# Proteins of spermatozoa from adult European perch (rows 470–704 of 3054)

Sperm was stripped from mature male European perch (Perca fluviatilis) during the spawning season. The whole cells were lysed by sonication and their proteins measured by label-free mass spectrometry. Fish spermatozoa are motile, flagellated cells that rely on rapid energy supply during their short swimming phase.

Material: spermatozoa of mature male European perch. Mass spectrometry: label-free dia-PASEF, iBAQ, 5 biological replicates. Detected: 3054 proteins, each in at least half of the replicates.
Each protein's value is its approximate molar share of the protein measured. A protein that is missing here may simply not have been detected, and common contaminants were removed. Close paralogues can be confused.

| rank | id | name | amount (%) | found in |
| --- | --- | --- | --- | --- |
| 470 | A0A6A5FDE4 | Proteasome inhibitor PI31 subunit | 0.021 | 5/5 |
| 471 | A0A484CJ69 | palmitoyl-protein hydrolase | 0.021 | 4/5 |
| 472 | EPR50_G00212370 | PPM-type phosphatase domain-containing protein | 0.021 | 5/5 |
| 473 | A0A6A5EWY1 | NADH dehydrogenase 1 subunit c2 | 0.021 | 5/5 |
| 474 | A0A6A5F3F3 | thiopurine S-methyltransferase | 0.021 | 5/5 |
| 475 | A0A6A5FA73 | Apolipoprotein M | 0.021 | 5/5 |
| 476 | A0A484D0N7 | Cystatin fetuin-B-type domain-containing protein | 0.021 | 5/5 |
| 477 | A0A6A5E311 | Aldo-keto reductase family 1 member B1 | 0.021 | 5/5 |
| 478 | A0A6A5EVM6 | Golgi SNAP receptor complex member 2 | 0.02 | 5/5 |
| 479 | A0A484DLZ5 | Succinate--CoA ligase | 0.02 | 5/5 |
| 480 | PFLUV_G00174090 | Parvalbumin | 0.02 | 5/5 |
| 481 | A0A6A5EMG3 | Integrase catalytic domain-containing protein | 0.02 | 5/5 |
| 482 | A0A6A5ESN3 | AU RNA binding protein/enoyl-CoA hydratase | 0.02 | 5/5 |
| 483 | A0A6A5EKV0 | Ubiquilin 4 | 0.02 | 5/5 |
| 484 | A0A6A5DSC5 | Ras-related protein Rab-1A | 0.02 | 4/5 |
| 485 | A0A6A5DVL0 | TIP41-like protein | 0.019 | 5/5 |
| 486 | A0A484C6K6 | Palmitoyl-protein thioesterase ABHD10, mitochondrial | 0.019 | 5/5 |
| 487 | A0A6A5FNN6 | NADH dehydrogenase [ubiquinone] iron-sulfur protein 3, mitochondrial | 0.019 | 5/5 |
| 488 | A0A6A5ESU1 | Uncharacterized protein | 0.019 | 5/5 |
| 489 | A0A6A5EH12 | Serine/threonine-protein phosphatase | 0.019 | 5/5 |
| 490 | A0A6A5DTZ2 | NADH dehydrogenase [ubiquinone] 1 alpha subcomplex subunit 8 | 0.019 | 5/5 |
| 491 | A0A6A5EQ91 | Prefoldin subunit 1 | 0.019 | 5/5 |
| 492 | EPR50_G00232530 | Uncharacterized protein | 0.019 | 5/5 |
| 493 | A0A6A5DSR3 | LRRCT domain-containing protein | 0.019 | 5/5 |
| 494 | A0A6A5F5V6 | Testis-expressed protein 49 | 0.019 | 5/5 |
| 495 | A0A6A5FSQ8 | NADH dehydrogenase [ubiquinone] iron-sulfur protein 8, mitochondrial | 0.019 | 5/5 |
| 496 | PFLUV_G00134800 | Phosphotriesterase-related protein | 0.019 | 5/5 |
| 497 | A0A6A5EL78 | MRH domain-containing protein | 0.019 | 5/5 |
| 498 | A0A6A5DRE0 | Cilia- and flagella-associated protein 36 | 0.019 | 5/5 |
| 499 | A0A6A5F2T9 | Transcription factor BTF3 | 0.019 | 5/5 |
| 500 | A0A484CQK2 | ATP-dependent Clp protease proteolytic subunit | 0.019 | 5/5 |
| 501 | PFLUV_G00191890 | Fructose-bisphosphate aldolase | 0.018 | 5/5 |
| 502 | A0A484CHF9 | Copper homeostasis protein cutC homolog | 0.018 | 5/5 |
| 503 | PFLUV_G00138940 | F-box domain-containing protein | 0.018 | 5/5 |
| 504 | A0A6A5FJM8 | LRP chaperone MESD | 0.018 | 5/5 |
| 505 | A0A6A5EM72 | Phosphoribosyl pyrophosphate synthase-associated protein 2 | 0.018 | 5/5 |
| 506 | A0A6A5EIQ0 | Small monomeric GTPase | 0.018 | 5/5 |
| 507 | MTAP | S-methyl-5'-thioadenosine phosphorylase | 0.017 | 5/5 |
| 508 | PFLUV_G00259710 | ACB domain-containing protein | 0.017 | 5/5 |
| 509 | A0A484DPH8 | Cytochrome c oxidase subunit 5A, mitochondrial | 0.017 | 5/5 |
| 510 | A0A6A5F932 | Cell division control protein 42 homolog | 0.017 | 5/5 |
| 511 | A0A6A5FG54 | thioredoxin-disulfide reductase | 0.017 | 5/5 |
| 512 | A0A6A5FL63 | 26S proteasome non-ATPase regulatory subunit 8 | 0.017 | 5/5 |
| 513 | A0A6A5EJM0 | Aconitate hydratase, mitochondrial | 0.017 | 5/5 |
| 514 | PFLUV_G00228370 | Uncharacterized protein | 0.017 | 5/5 |
| 515 | PFLUV_G00277460 | Prothrombin | 0.017 | 5/5 |
| 516 | PFLUV_G00262950 | NADH-cytochrome b5 reductase | 0.017 | 5/5 |
| 517 | PFLUV_G00126430 | Electron transfer flavoprotein-ubiquinone oxidoreductase | 0.017 | 5/5 |
| 518 | PFLUV_G00219960 | Uncharacterized protein | 0.017 | 5/5 |
| 519 | A0A6A5EFR3 | Exocyst complex component 5 | 0.017 | 5/5 |
| 520 | A0A6A5E682 | Short/branched chain specific acyl-CoA dehydrogenase, mitochondrial | 0.016 | 5/5 |
| 521 | A0A484C807 | Serpin domain-containing protein | 0.016 | 5/5 |
| 522 | A0A6A5E022 | 2-iminobutanoate/2-iminopropanoate deaminase | 0.016 | 5/5 |
| 523 | A0A6A5E0S2 | Glyceraldehyde-3-phosphate dehydrogenase | 0.016 | 5/5 |
| 524 | A0A6A5EKU0 | enoyl-CoA hydratase | 0.016 | 5/5 |
| 525 | A0A6A5DQR0 | ubiquitinyl hydrolase 1 | 0.016 | 5/5 |
| 526 | A0A6A5FHD5 | Large ribosomal subunit protein eL6 | 0.016 | 5/5 |
| 527 | A0A6A5FCB7 | Cytochrome c oxidase subunit 4 | 0.016 | 4/5 |
| 528 | A0A6A5ETP3 | MPN domain-containing protein | 0.016 | 5/5 |
| 529 | A0A6A5ETE2 | Type-4 ice-structuring protein LS-12 | 0.016 | 5/5 |
| 530 | PFLUV_G00169050 | Neuropeptide Y receptor type 2 | 0.015 | 5/5 |
| 531 | A0A484CN17 | Uncharacterized protein | 0.015 | 5/5 |
| 532 | A0A484CKU6 | t-SNARE coiled-coil homology domain-containing protein | 0.015 | 5/5 |
| 533 | A0A6A5EYC6 | Selenoprotein J | 0.015 | 5/5 |
| 534 | A0A6A5EQZ1 | Prefoldin subunit 3 | 0.015 | 5/5 |
| 535 | A0A6A5FN22 | NSFL1 cofactor p47 | 0.015 | 5/5 |
| 536 | PFLUV_G00270700 | C2H2-type domain-containing protein | 0.015 | 5/5 |
| 537 | PFLUV_G00089970 | Fucolectin tachylectin-4 pentraxin-1 domain-containing protein | 0.015 | 5/5 |
| 538 | A0A6A5FHI9 | RRM domain-containing protein | 0.015 | 5/5 |
| 539 | PFLUV_G00160460 | SEA domain-containing protein | 0.015 | 5/5 |
| 540 | EPR50_G00041650 | Vesicle-associated membrane protein 3 | 0.015 | 5/5 |
| 541 | PFLUV_G00226860 | Cadherin-1 | 0.015 | 5/5 |
| 542 | A0A6A5E2L1 | Translation elongation factor IF5A C-terminal domain-containing protein | 0.015 | 5/5 |
| 543 | A0A6A5EZS0 | SUN domain-containing protein | 0.014 | 5/5 |
| 544 | A0A6A5EX13 | Sushi domain-containing protein | 0.014 | 5/5 |
| 545 | EPR50_G00044500 | thioredoxin-disulfide reductase | 0.014 | 5/5 |
| 546 | A0A6A5ENV3 | ATP-dependent RNA helicase DHX29 | 0.014 | 5/5 |
| 547 | PFLUV_G00160990 | Lipocalin/cytosolic fatty-acid binding domain-containing protein | 0.014 | 5/5 |
| 548 | A0A6A5DTZ3 | Ubiquitin-like-conjugating enzyme ATG3 | 0.014 | 5/5 |
| 549 | PFLUV_G00246070 | Globin domain-containing protein | 0.014 | 3/5 |
| 550 | A0A6A5EN22 | Inosine-5'-monophosphate dehydrogenase | 0.014 | 5/5 |
| 551 | A0A6A5FN34 | Pyridoxal phosphate homeostasis protein | 0.014 | 5/5 |
| 552 | PFLUV_G00172210 | Heat shock protein 70 | 0.014 | 5/5 |
| 553 | A0A6A5FM01 | N-acyl-aliphatic-L-amino acid amidohydrolase | 0.014 | 5/5 |
| 554 | A0A6A5E2N3 | Cytochrome b5 heme-binding domain-containing protein | 0.014 | 4/5 |
| 555 | PFLUV_G00168590 | N-acylneuraminate cytidylyltransferase | 0.014 | 5/5 |
| 556 | A0A6A5FML8 | Thioredoxin domain-containing protein 17 | 0.014 | 5/5 |
| 557 | A0A6A5FMN4 | PABS domain-containing protein | 0.014 | 5/5 |
| 558 | A0A6A5ETL9 | Ubiquitin carboxyl-terminal hydrolase | 0.014 | 4/5 |
| 559 | A0A6A5F582 | Ubiquitin carboxyl-terminal hydrolase | 0.014 | 5/5 |
| 560 | A0A6A5F7S1 | SGTA homodimerisation domain-containing protein | 0.014 | 5/5 |
| 561 | A0A6A5FEK0 | Electron transfer flavoprotein subunit alpha | 0.013 | 5/5 |
| 562 | A0A6A5FS33 | ODAD1 central coiled coil region domain-containing protein | 0.013 | 5/5 |
| 563 | A0A6A5FI59 | Serpin domain-containing protein | 0.013 | 5/5 |
| 564 | A0A6A5DYQ6 | EF-hand domain-containing protein | 0.013 | 5/5 |
| 565 | PFLUV_G00010410 | tRNA-binding domain-containing protein | 0.013 | 5/5 |
| 566 | A0A6A5FA00 | Domain of unknown function with conserved HDNR motif domain-containing protein | 0.013 | 5/5 |
| 567 | A0A6A5FS12 | Uncharacterized protein | 0.013 | 5/5 |
| 568 | A0A6A5F768 | Ubiquitin fusion degradation protein 1 homolog | 0.013 | 5/5 |
| 569 | A0A6A5E144 | Band 7 domain-containing protein | 0.013 | 5/5 |
| 570 | PFLUV_G00072980 | Synaptosomal-associated protein 29 | 0.013 | 5/5 |
| 571 | A0A6A5EA89 | Lipocalin/cytosolic fatty-acid binding domain-containing protein | 0.013 | 5/5 |
| 572 | A0A6A5E7Q9 | T-complex protein 1 subunit alpha | 0.013 | 5/5 |
| 573 | A0A6A5FJL5 | Cytosol aminopeptidase domain-containing protein | 0.013 | 5/5 |
| 574 | PFLUV_G00266700 | Cytochrome c oxidase assembly factor 6 | 0.013 | 5/5 |
| 575 | A0A484DEB6 | NADH dehydrogenase [ubiquinone] iron-sulfur protein 4, mitochondrial | 0.013 | 5/5 |
| 576 | A0A6A5F4Z6 | Nicastrin | 0.013 | 5/5 |
| 577 | A0A6A5ERE8 | Cilia- and flagella-associated protein 20 | 0.013 | 5/5 |
| 578 | A0A6A5FMS3 | Calcium-transporting ATPase | 0.013 | 5/5 |
| 579 | A0A6A5DTT8 | Nucleoporin Nup133/Nup155-like N-terminal domain-containing protein | 0.013 | 5/5 |
| 580 | A0A6A5FKQ1 | Pyruvate dehydrogenase E1 component subunit beta | 0.012 | 5/5 |
| 581 | A0A6A5DN13 | 26S proteasome regulatory subunit 7 | 0.012 | 5/5 |
| 582 | A0A6A5EII5 | Ornithine aminotransferase | 0.012 | 5/5 |
| 583 | PFLUV_G00248520 | Uncharacterized protein | 0.012 | 5/5 |
| 584 | A0A6A5E4Q2 | Kinesin-like protein | 0.012 | 5/5 |
| 585 | A0A484C5E3 | Nucleosome assembly protein 1-like 1 | 0.012 | 5/5 |
| 586 | A0A6A5FME2 | DDB1- and CUL4-associated factor 1 | 0.012 | 5/5 |
| 587 | A0A6A5FMT6 | Proteasome subunit alpha type | 0.012 | 5/5 |
| 588 | A0A6A5EF41 | FAD synthase | 0.012 | 5/5 |
| 589 | A0A6A5E8X6 | Cystatin kininogen-type domain-containing protein | 0.012 | 5/5 |
| 590 | A0A6A5F327 | Adenylate kinase 8 | 0.012 | 5/5 |
| 591 | A0A6A5FRI4 | GP-PDE domain-containing protein | 0.012 | 5/5 |
| 592 | A0A6A5EUX4 | NADH dehydrogenase 1 alpha subcomplex subunit 4 | 0.012 | 5/5 |
| 593 | A0A484C310 | Isocitrate dehydrogenase | 0.012 | 5/5 |
| 594 | A0A484D8L9 | phosphopyruvate hydratase | 0.012 | 5/5 |
| 595 | A0A6A5FBI1 | Serine/threonine-protein phosphatase | 0.012 | 5/5 |
| 596 | A0A6A5F0U3 | RRM domain-containing protein | 0.012 | 5/5 |
| 597 | PFLUV_G00164690 | Glycosyl hydrolase family 13 catalytic domain-containing protein | 0.012 | 5/5 |
| 598 | EPR50_G00146420 | Apolipoprotein A-IV a | 0.012 | 5/5 |
| 599 | A0A6A5EBT4 | Selenide, water dikinase 1 | 0.012 | 5/5 |
| 600 | A0A6A5FSM6 | D-dopachrome decarboxylase | 0.012 | 5/5 |
| 601 | A0A6A5EFI3 | Isovaleryl-CoA dehydrogenase, mitochondrial | 0.012 | 5/5 |
| 602 | A0A484CSN8 | Biotinidase | 0.011 | 5/5 |
| 603 | A0A6A5DQ91 | Parvalbumin | 0.011 | 5/5 |
| 604 | A0A6A5ERT9 | Carboxymuconolactone decarboxylase-like domain-containing protein | 0.011 | 5/5 |
| 605 | A0A6A5DRY2 | Aspartate aminotransferase | 0.011 | 5/5 |
| 606 | A0A484DHQ4 | Mitochondrial fission factor | 0.011 | 5/5 |
| 607 | EPR50_G00148070 | Cytosolic non-specific dipeptidase | 0.011 | 5/5 |
| 608 | A0A6A5DSW4 | Trifunctional enzyme subunit beta, mitochondrial | 0.011 | 5/5 |
| 609 | PFLUV_G00234780 | Uncharacterized protein | 0.011 | 4/5 |
| 610 | A0A6A5ES98 | Complement component 1 Q subcomponent-binding protein, mitochondrial | 0.011 | 5/5 |
| 611 | A0A6A5EU30 | Nucleoporin Nup54 alpha-helical domain-containing protein | 0.011 | 5/5 |
| 612 | A0A6A5F865 | Calumenin-b | 0.011 | 5/5 |
| 613 | EPR50_G00241580 | 2-oxoacid dehydrogenase acyltransferase catalytic domain-containing protein | 0.011 | 5/5 |
| 614 | PFLUV_G00199360 | Amidohydrolase-related domain-containing protein | 0.011 | 5/5 |
| 615 | EPR50_G00207930 | Galectin | 0.011 | 5/5 |
| 616 | A0A484CR73 | WD repeat-containing protein 37 | 0.011 | 5/5 |
| 617 | PFLUV_G00092390 | Anaphylatoxin-like domain-containing protein | 0.011 | 5/5 |
| 618 | A0A6A5EKE9 | peptidylprolyl isomerase | 0.011 | 4/5 |
| 619 | A0A484DH51 | 2-oxoisovalerate dehydrogenase subunit alpha | 0.011 | 5/5 |
| 620 | A0A484CFY6 | Short-chain specific acyl-CoA dehydrogenase, mitochondrial | 0.011 | 5/5 |
| 621 | A0A6A5EFU1 | lysozyme | 0.011 | 4/5 |
| 622 | A0A6A5EN52 | UDP-glucuronosyltransferase | 0.01 | 5/5 |
| 623 | A0A6A5E4M1 | Longin domain-containing protein | 0.01 | 5/5 |
| 624 | A0A6A5E3Q1 | N-alpha-acetyltransferase 50 | 0.01 | 5/5 |
| 625 | A0A6A5E7K9 | Phosphotyrosine protein phosphatase I domain-containing protein | 0.01 | 5/5 |
| 626 | A0A6A5EMW2 | PUM-HD domain-containing protein | 0.01 | 5/5 |
| 627 | A0A6A5E8Y6 | Aminotransferase class I/classII domain-containing protein | 0.01 | 5/5 |
| 628 | A0A6A5EP07 | Endoplasmic reticulum transmembrane protein | 0.01 | 5/5 |
| 629 | EPR50_G00059570 | Cathepsin S | 0.01 | 5/5 |
| 630 | A0A6A5E5H9 | ATP-citrate synthase | 0.01 | 5/5 |
| 631 | PFLUV_G00247820 | Uncharacterized protein | 0.01 | 4/5 |
| 632 | EPR50_G00086180 | Uncharacterized protein | 0.01 | 5/5 |
| 633 | A0A484C652 | Armadillo repeat-containing domain-containing protein | 0.01 | 5/5 |
| 634 | EPR50_G00094740 | PurE domain-containing protein | 0.01 | 5/5 |
| 635 | A0A6A5F6S0 | UBX domain-containing protein 1 | 0.0099 | 4/5 |
| 636 | A0A6A5FM65 | Vacuolar protein sorting-associated protein 26A | 0.0098 | 5/5 |
| 637 | A0A6A5FQ68 | TOG domain-containing protein | 0.0098 | 5/5 |
| 638 | A0A6A5F950 | glycerophosphocholine cholinephosphodiesterase | 0.0097 | 5/5 |
| 639 | A0A6A5F1N0 | UEV domain-containing protein | 0.0097 | 5/5 |
| 640 | A0A6A5E6D1 | Synaptosomal-associated protein | 0.0096 | 4/5 |
| 641 | PFLUV_G00126290 | CH-like domain-containing protein | 0.0096 | 5/5 |
| 642 | A0A6A5ETL6 | Endoplasmic reticulum junction formation protein lunapark | 0.0095 | 5/5 |
| 643 | A0A6A5DVN7 | Leucine zipper transcription factor-like protein 1 | 0.0095 | 5/5 |
| 644 | A0A6A5EE32 | Transmembrane emp24 domain-containing protein 10 | 0.0095 | 5/5 |
| 645 | EPR50_G00212940 | NADH dehydrogenase [ubiquinone] 1 beta subcomplex subunit 8, mitochondrial | 0.0094 | 5/5 |
| 646 | A0A6A5EIX5 | Hyaluronan-binding protein 2 | 0.0094 | 5/5 |
| 647 | A0A6A5EHD1 | Tubulin alpha chain | 0.0094 | 5/5 |
| 648 | A0A6A5E728 | Glucagon / GIP / secretin / VIP family domain-containing protein | 0.0094 | 5/5 |
| 649 | A0A6A5E8K2 | RGS domain-containing protein | 0.0093 | 5/5 |
| 650 | A0A6A5EAF0 | glutathione transferase | 0.0093 | 5/5 |
| 651 | A0A6A5EI50 | Annexin | 0.0092 | 5/5 |
| 652 | A0A6A5FRQ2 | Caspase-6 | 0.0092 | 5/5 |
| 653 | A0A6A5EUP1 | Fumarate hydratase, mitochondrial | 0.0091 | 5/5 |
| 654 | A0A6A5DWZ1 | Peptidase M16 N-terminal domain-containing protein | 0.0091 | 5/5 |
| 655 | PFLUV_G00010270 | Uncharacterized protein | 0.0089 | 5/5 |
| 656 | A0A6A5DQQ0 | Protein phosphatase 1A | 0.0089 | 5/5 |
| 657 | A0A484D6S7 | CHCH domain-containing protein | 0.0089 | 5/5 |
| 658 | A0A6A5ENA1 | Phosphoglycerate mutase | 0.0089 | 5/5 |
| 659 | A0A6A5FQ73 | Apolipoprotein M | 0.0089 | 5/5 |
| 660 | A0A6A5EH62 | Myosin tail domain-containing protein | 0.0089 | 5/5 |
| 661 | A0A6A5EUJ9 | 3-hydroxyisobutyryl-CoA hydrolase | 0.0088 | 5/5 |
| 662 | A0A6A5EKQ1 | Dihydrolipoyllysine-residue succinyltransferase component of 2-oxoglutarate dehydrogenase complex, mitochondrial | 0.0088 | 5/5 |
| 663 | EPR50_G00236580 | Hemopexin | 0.0087 | 5/5 |
| 664 | A0A6A5DV44 | Membrane-associated progesterone receptor component 1 | 0.0087 | 4/5 |
| 665 | A0A6A5FHB8 | HIT domain-containing protein | 0.0086 | 5/5 |
| 666 | A0A6A5EG52 | Glutathione S-transferase rho | 0.0086 | 5/5 |
| 667 | PFLUV_G00066000 | Uncharacterized protein | 0.0085 | 4/5 |
| 668 | PFLUV_G00198690 | Complement component C6 | 0.0084 | 5/5 |
| 669 | A0A6A5E7B6 | Pyruvate dehydrogenase E1 component subunit alpha | 0.0084 | 5/5 |
| 670 | A0A6A5DUQ9 | Calpain catalytic domain-containing protein | 0.0084 | 5/5 |
| 671 | A0A6A5E3Y1 | Charged multivesicular body protein 5 | 0.0084 | 5/5 |
| 672 | A0A6A5EWS0 | Thioredoxin domain-containing protein 12 | 0.0083 | 5/5 |
| 673 | A0A6A5EHS4 | T-complex protein 1 subunit theta | 0.0083 | 5/5 |
| 674 | A0A6A5E7W0 | Serine/threonine protein phosphatase 2A regulatory subunit | 0.0083 | 5/5 |
| 675 | PFLUV_G00218700 | Peptidase M23 domain-containing protein | 0.0082 | 5/5 |
| 676 | PFLUV_G00060250 | Coiled-coil domain-containing protein 30 | 0.0082 | 5/5 |
| 677 | EPR50_G00132350 | Uncharacterized protein | 0.0082 | 5/5 |
| 678 | A0A6A5E1V0 | S100/CaBP-9k-type calcium binding subdomain domain-containing protein | 0.0081 | 5/5 |
| 679 | A0A6A5FGX1 | Malic enzyme | 0.0081 | 5/5 |
| 680 | PFLUV_G00072420 | Calponin-homology (CH) domain-containing protein | 0.008 | 5/5 |
| 681 | A0A6A5FGY2 | UBX domain-containing protein | 0.008 | 5/5 |
| 682 | A0A6A5E4S5 | Retinol dehydrogenase 12, like | 0.0079 | 5/5 |
| 683 | A0A484CKP5 | Mitochondrial NADH dehydrogenase flavoprotein 1 | 0.0079 | 5/5 |
| 684 | A0A6A5FI29 | Apolipoprotein A-IV | 0.0079 | 5/5 |
| 685 | A0A484D5N0 | Ubiquitin-activating enzyme E1 C-terminal domain-containing protein | 0.0079 | 5/5 |
| 686 | A0A6A5EUY8 | NADH dehydrogenase [ubiquinone] 1 beta subcomplex subunit 10 | 0.0079 | 5/5 |
| 687 | A0A484BZ54 | Single-stranded DNA-binding protein, mitochondrial | 0.0078 | 5/5 |
| 688 | A0A6A5FB82 | Translation elongation factor EF1B beta/delta subunit guanine nucleotide exchange domain-containing protein | 0.0078 | 5/5 |
| 689 | A0A6A5E3Q5 | Uroporphyrinogen decarboxylase | 0.0077 | 5/5 |
| 690 | A0A6A5DWF4 | Peptidase M16 N-terminal domain-containing protein | 0.0077 | 5/5 |
| 691 | A0A6A5EJ00 | Ig-like domain-containing protein | 0.0076 | 5/5 |
| 692 | A0A6A5E777 | Parvalbumin | 0.0076 | 5/5 |
| 693 | PFLUV_G00246090 | Globin domain-containing protein | 0.0076 | 5/5 |
| 694 | PFLUV_G00201360 | Annexin | 0.0076 | 5/5 |
| 695 | A0A6A5DYS6 | phosphoenolpyruvate carboxykinase (GTP) | 0.0076 | 5/5 |
| 696 | A0A6A5EZC3 | Nucleobindin-1 | 0.0076 | 5/5 |
| 697 | A0A6A5F2C8 | vesicle-fusing ATPase | 0.0075 | 5/5 |
| 698 | A0A6A5FPZ6 | Xaa-Pro aminopeptidase 1 | 0.0075 | 5/5 |
| 699 | A0A6A5ED57 | Protein C10 | 0.0075 | 4/5 |
| 700 | A0A484D8M8 | Glyceraldehyde-3-phosphate dehydrogenase | 0.0075 | 4/5 |
| 701 | A0A6A5F8D3 | DEUBAD domain-containing protein | 0.0075 | 5/5 |
| 702 | A0A6A5FM27 | Tubulin beta chain | 0.0074 | 5/5 |
| 703 | A0A6A5EDV0 | Ferrochelatase | 0.0074 | 5/5 |
| 704 | A0A6A5ETJ9 | Prefoldin subunit 6 | 0.0074 | 5/5 |